== Schizosaccharomyces pombe isu1 – Iron sulfur cluster assembly protein 1, mitochondrial ==

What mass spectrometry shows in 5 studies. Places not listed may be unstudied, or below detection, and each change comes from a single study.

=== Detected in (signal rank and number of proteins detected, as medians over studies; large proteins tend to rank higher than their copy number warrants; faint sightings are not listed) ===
cultured cells; #1200 of 2400 (3 studies, 1100 to 1300)

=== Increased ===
thiamine (3 h, slp1 repression) vs no thiamine (3 h) — fission yeast p41-nmt1:slp1 cells grown in EMM — 1.8-fold (n=4)
thiamine (5 h, slp1 repression) vs 0 h — fission yeast p41-nmt1:slp1 cells grown in EMM — 1.5-fold (n=4)
thiamine (6 h, slp1 repression) vs 0 h — fission yeast p41-nmt1:slp1 cells grown in EMM — 1.9-fold (n=4)

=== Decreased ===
phosphate-free medium for 8 h vs before starvation — Schizosaccharomyces pombe whole-cell lysates — 1.4-fold
phosphate-free medium for 12 h vs before starvation — Schizosaccharomyces pombe whole-cell lysates — 1.5-fold
phosphate-free medium for 24 h vs before starvation — Schizosaccharomyces pombe whole-cell lysates — 1.5-fold
phosphate starvation for 12 h vs phosphate-replete medium — culture medium of Schizosaccharomyces pombe cells grown in defined synthetic medium for 12 h — 2.3-fold (n=3)